Sus scrofa PPFIA4 – PTPRF interacting protein alpha 4

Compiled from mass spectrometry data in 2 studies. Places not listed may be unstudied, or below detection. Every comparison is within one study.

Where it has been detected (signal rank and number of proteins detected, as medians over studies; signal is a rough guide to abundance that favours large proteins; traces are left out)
cerebral cortex  no. 2000 of 4600 (1 study)
caudate nucleus  no. 3000 of 5100 (1 study)
pancreatic ductal organoids  no. 5100 of 8300 (1 study)